Very-long-chain enoyl-CoA reductase (TSC13), Saccharomyces cerevisiae [Q99190]

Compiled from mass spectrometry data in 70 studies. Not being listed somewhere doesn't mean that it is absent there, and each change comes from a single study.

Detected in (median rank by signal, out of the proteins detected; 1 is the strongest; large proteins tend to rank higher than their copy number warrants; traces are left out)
• cultured cells  #1200 of 3400 (56 studies, middle half 840 to 1500)
• meiotic cells  #1500 of 2600 (1 study)
• colonies  #1700 of 2500 (1 study)

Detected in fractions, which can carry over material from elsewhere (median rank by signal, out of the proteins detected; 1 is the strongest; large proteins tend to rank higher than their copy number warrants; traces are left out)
• cultured cells, 6,000 g pellet  #57 of 4000 (1 study)
• cultured cells, 3,000 g pellet  #140 of 3900 (1 study)
• cultured cells, 1,000 g pellet  #150 of 3900 (1 study)
• cultured cells, 12,000 g pellet  #150 of 3600 (1 study)
• cultured cells, vacuolar membrane  #230 of 2600 (1 study)
• cultured cells, 24,000 g pellet  #440 of 3400 (1 study)
• cultured cells, ER membranes, Rtn1 immunoisolation  #360 of 1600 (1 study)
• cultured cells, nucleus  #580 of 3400 (2 studies, 540 to 620)
• cultured cells, mitochondria  #550 of 3000 (3 studies, 480 to 600)
• cultured cells, vacuoles  #490 of 2000 (2 studies, 380 to 590)
• cultured cells, insoluble fraction  #660 of 3200 (2 studies, 430 to 890)
• cultured cells, ribosomes  #570 of 1900 (1 study)
• cultured cells, chromatin  #1000 of 4000 (1 study)

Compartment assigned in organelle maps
• endoplasmic reticulum  yeast cells

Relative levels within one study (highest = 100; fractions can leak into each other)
• fractions of cultured cells: ER membranes, Rtn1 immunoisolation 100, carbonate-washed membranes 21, crude membranes 8, whole 5
• fractions of cultured cells: 6,000 g pellet 100, 3,000 g pellet 71, 1,000 g pellet 58, 12,000 g pellet 36, down to 24,000 g pellet 7

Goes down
• desiccated and rehydrated soluble fraction vs total lysate — clarified lysate of Saccharomyces cerevisiae BY4742 cells from log-phase culture — 2.4x (n=3)

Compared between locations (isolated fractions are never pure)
• Elo3-isolated ER membranes vs whole cell lysate — Saccharomyces cerevisiae cells expressing Elo3 bait grown in SCD complete medium — 27x higher (n=3)
• Rtn1-isolated ER membranes vs whole cell lysate — Saccharomyces cerevisiae cells expressing Rtn1 bait grown in SCD complete medium — 21x higher (n=3)